Title: Arabidopsis thaliana Probable pre-mRNA-splicing factor ATP-dependent RNA helicase DEAH9 (At4g18465)

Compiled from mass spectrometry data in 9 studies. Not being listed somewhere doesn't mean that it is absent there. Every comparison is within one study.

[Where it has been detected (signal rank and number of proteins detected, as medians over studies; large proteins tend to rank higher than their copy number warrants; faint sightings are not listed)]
- seed | rank 1100 of 7800 (1 study)
- whole plant | rank 2300 of 10000 (1 study)
- root | rank 4300 of 7300 (2 studies, 4300 to 4400)

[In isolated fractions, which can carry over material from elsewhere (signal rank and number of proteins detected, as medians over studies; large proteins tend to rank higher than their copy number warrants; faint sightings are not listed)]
- cultured cells, clathrin-coated vesicles | rank 890 of 3400 (1 study)
- seed, monosomes | rank 1400 of 5900 (1 study)
- seed, polysomes | rank 1400 of 5300 (1 study)

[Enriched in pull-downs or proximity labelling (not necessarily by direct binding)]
- TRB3-GFP pull-down vs EDS1-GFP background control — anti-GFP pull-downs from nuclei-enriched extracts of leaves of transgenic Arabidopsis thaliana plants — 2.6× (n=3)
- ACINUS-VENUS-TurboID pull-down vs YFP-TurboID control pull-down — anti-GFP pull-downs from nucleus-enriched extracts of 10-day-old Arabidopsis thaliana seedlings — quantified only in ACINUS bait (n=3)
- TGH-TurboID pull-down vs YFP-TurboID control — streptavidin pull-downs from biotin-treated Arabidopsis thaliana seedlings expressing TurboID fusions — 640× (n=3)